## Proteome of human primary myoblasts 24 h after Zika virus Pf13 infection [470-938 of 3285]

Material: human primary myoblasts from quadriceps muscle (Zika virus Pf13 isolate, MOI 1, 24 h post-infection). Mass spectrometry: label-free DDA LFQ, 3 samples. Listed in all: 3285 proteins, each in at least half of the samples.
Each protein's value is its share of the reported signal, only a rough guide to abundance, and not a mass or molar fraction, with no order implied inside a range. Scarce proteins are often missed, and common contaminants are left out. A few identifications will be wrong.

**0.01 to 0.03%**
• ABCE1
• ACADVL
• ACO2
• ACSL3
• AHCY
• AIMP1
• AK4
• AKR1A1
• AKR7A2
• ALCAM
• ALDH18A1
• ALDH7A1
• ALDH9A1
• ALDOC
• ANP32A
• ANP32B
• ANPEP
• ANXA11
• ANXA7
• AP1G1
• AP2A2
• AP2M1
• AP3B1
• AP3D1
• APEX1
• APMAP
• ARF4
• ARFGAP3
• ARHGAP1
• ARPC5
• ASPH
• ATL3
• ATOX1
• ATP1A1
• ATP2B1
• ATP5F1C
• ATP5IF1
• ATP5PB
• ATP5PO
• ATP6V1B2
• ATXN2L
• BAG2
• BANF1
• BASP1
• BOLA2
• BSG
• BZW1
• CACYBP
• CAMK2D
• CAP2
• CAPN1
• CAPRIN1
• CAPZA2
• CARS1
• CAST
• CD59
• CD99
• CDC37
• CDC42BPB
• CEP170
• CFL2
• CLIP1
• CLTB
• COL12A1
• COL5A1
• COL6A3
• COLGALT1
• COPE
• COPS2
• COPS4
• COPZ1
• CORO1B
• CPNE1
• CPNE3
• CRK
• CRTAP
• CS
• CSDE1
• CSE1L
• CTNNB1
• CTNND1
• CUTA
• CYB5R1
• CYFIP1
• DAB2
• DAP
• DBI
• DDAH2
• DDB1
• DDT/DDTL
• DDX10
• DDX17
• DDX19A
• DDX39B
• DDX5
• DHX15
• DLD
• DLST
• DNAJA2
• DNAJB11
• DNAJB4
• DNAJC3
• DNM1L
• DNM2
• DPP3
• DST
• DSTN
• DYNC1I2
• DYNC1LI2
• DYNLL1
• EDF1
• EIF1
• EIF2S1
• EIF2S2
• EIF3B
• EIF3D
• EIF3E
• EIF3F
• EIF3G
• EIF3H
• EIF3I
• EIF3L
• EIF4A2
• EIF4G2
• EIF5B
• EIF6
• ELAVL1
• ELOC
• ERGIC1
• ERH
• ERO1A
• ERP29
• ERP44
• ESD
• ETFA
• ETFB
• FAP
• FARSA
• FARSB
• FBL
• FERMT2
• FH
• FHL2
• FKBP1A
• FKBP3
• FSTL1
• FUBP1
• FUBP3
• FXR1
• G3BP1
• GALNT2
• GCN1
• GDI1
• GLB1
• GLO1
• GLOD4
• GLRX3
• GLUD1/GLUD2
• GNAS
• GNB2
• GNG12
• GNS
• GOLGA3
• GOPC
• GORASP2
• GOT1
• GRHPR
• GSPT1
• GSS
• H1-5
• H2AZ2/H2AZ1
• HARS1
• HDGF
• HEXB
• HMGA1
• HMGN1
• HMOX1
• HNRNPA0
• HNRNPF
• HNRNPH3
• HNRNPR
• HNRNPUL2
• HP1BP3
• HSPB6
• HSPB7
• HSPE1
• HSPH1
• IDH1
• IDH2
• IGFBP3
• IGFBP7
• ILF2
• ILK
• IPO7
• ITGA11
• ITGA2
• ITGA3
• ITGAV
• KARS1
• KHDRBS1
• KHSRP
• KLC1
• KPNA4
• LAMC1
• LAMTOR3
• LAP3
• LARS1
• LMAN2
• LMNB1
• LOX
• LOXL2
• LRPPRC
• LRRC47
• LRRC8D
• LRRFIP1
• LTA4H
• MACROH2A1
• MAGED2
• MAP2K2
• MAP7D1
• MAPRE1
• MARS1
• MAT2A
• MOGS
• MRC2
• MTDH
• MTHFD1
• MYH10
• MYH14
• MYL1
• MYL4
• MYLK
• MYO6
• NACA
• NAGK
• NANS
• NAP1L4
• NARS1
• NCLN
• NEDD8
• NEK7
• NOMO2/NOMO3
• NOP56
• NRBP1
• NSF
• NUCKS1
• NUDC
• NUTF2
• OAT
• OLA1
• OTUB1
• PA2G4
• PABPC4
• PAFAH1B2
• PAICS
• PAK2
• PARVA
• PAWR
• PCBP2
• PCMT1
• PCYOX1
• PDCD5
• PDIA5
• PDLIM1
• PDLIM2
• PDXK
• PFDN2
• PFKL
• PGD
• PGLS
• PGM3
• PGRMC1
• PGRMC2
• PHB1
• PLOD3
• PLS3
• PNP
• PPA1
• PPM1F
• PPME1
• PPP1R18
• PPP2CB
• PRDX3
• PRKACA
• PRKAR1A
• PRKAR2A
• PRKDC
• PRMT1
• PRR14L
• PSAP
• PSMA2
• PSMA3
• PSMA4
• PSMA5
• PSMA7
• PSMB1
• PSMB2
• PSMB4
• PSMB6
• PSMB7
• PSMC1
• PSMC3
• PSMC5
• PSMD10
• PSMD12
• PSMD13
• PSMD14
• PSMD4
• PSMD5
• PSMD6
• PSMD7
• PTGES3
• PTGR1
• PTK7
• PTMA
• PTMS
• PURB
• PYGL
• QARS1
• RAB10
• RAB11B/RAB11A
• RAB14
• RAB1B
• RAB2A
• RAB5C
• RAB6A
• RAB7A
• RALA
• RALY
• RANBP1
• RANGAP1
• RAP1B/RAP1BL
• RAP1GDS1
• RBM25
• RCN2
• RECQL
• REEP5
• RHOA
• RNPEP
• RO60
• RPL21
• RPL24
• RPL27A
• RPL29
• RPL31
• RPL34
• RPL35
• RPL36
• RPL36A
• RPL38
• RPL9
• RPLP1
• RPS21
• RPS24
• RPS27
• RRAS
• RSU1
• RTRAF
• RUVBL1
• RUVBL2
• SAR1A
• SBDS
• SCARB2
• SCP2
• SDF4
• SEC13
• SEC24D
• SERPINB6
• SERPINE1
• SET/SETSIP
• SF3A1
• SF3B1
• SF3B3
• SH3BGRL
• SH3GL1
• SH3GLB1
• SHMT2
• SKP1
• SLC25A24
• SLC25A3
• SLC7A5
• SNRNP200
• SNRPD1
• SNRPD2
• SNX2
• SNX3
• SRM
• SRP14
• SRP68
• SRP72
• SRRM2
• SRSF1
• SRSF3
• SRSF7
• SSB
• SSR4
• STAT1
• STMN1
• STRAP
• STT3A
• SUMO2
• SWAP70
• SYNPO2
• TARS1
• TBCA
• TBL2
• TES
• TFG
• TJP1
• TMED7
• TMED9
• TMEM263
• TMEM43
• TMOD3
• TNKS1BP1
• TNPO1
• TNS1
• TOM1
• TOR1AIP1
• TP53I3
• TPR
• TRIM28
• TRIM72
• TSN
• TTN
• TUBA1A
• TUBA4A
• TUBB2A
• TUBB8
• TWF1
• TWF2
• UACA
• UBA6
• UBAP2L
• UBE2L3
• UBE2N
• UBE2V1
• UBQLN1
• UBR4
• UCHL3
• UFM1
• UGGT1
• UPF1
• UQCRC1
• UQCRC2
• USP14
• USP5
• VAMP3
• VAPA
• VAPB
• VARS1
• VASP
• VAT1
• VPS29
• XPNPEP1
• XPO1
• YBX3
• YKT6

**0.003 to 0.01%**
• ARHGEF2
• BAX
• CAT
• CKAP5
• HSD17B10
• PHPT1
• POFUT1
• PSME2
• PTPN11
• RSL1D1
• SNX6